**P15980 SLA class II histocompatibility antigen, DQ haplotype C alpha chain, Sus scrofa**

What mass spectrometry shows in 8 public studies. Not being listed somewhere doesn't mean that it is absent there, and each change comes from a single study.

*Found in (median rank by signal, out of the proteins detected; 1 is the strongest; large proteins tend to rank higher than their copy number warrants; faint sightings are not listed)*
* proximal colon | no. 370 of 3500 (1 study)
* lung | no. 620 of 6100 (1 study)
* cecum | no. 730 of 3500 (1 study)
* lung | no. 460 of 920 (1 study)
* heart left ventricle | no. 1200 of 3500 (1 study)
* ileum | no. 1600 of 3300 (1 study)
* heart | no. 1500 of 2400 (1 study)
* jejunum | no. 2100 of 3500 (1 study)
* duodenum | no. 2300 of 3500 (1 study)
* kidney | no. 2300 of 3300 (1 study)
* pancreas | no. 3600 of 6900 (1 study)
* endometrium | no. 3400 of 5100 (1 study)